SNARE-like superfamily protein (TRAPPC2), Arabidopsis thaliana

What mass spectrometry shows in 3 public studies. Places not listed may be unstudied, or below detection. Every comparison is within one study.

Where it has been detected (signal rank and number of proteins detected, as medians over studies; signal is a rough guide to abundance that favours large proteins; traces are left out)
* root: #2700 of 4800 (1 study)
* seed: #3700 of 7800 (1 study)

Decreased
* roots of 14-day-old Arabidopsis thaliana seedlings grown on MS Gelzan plates; proUBQ10::sfGFP-MfnG (OMY-producing) vs wild type: 2x (n=3)
* seeds of Arabidopsis thaliana accession Cvi-0; imbibed (48 h) vs after-ripened seeds, monosomal fraction: 2.5x (n=3)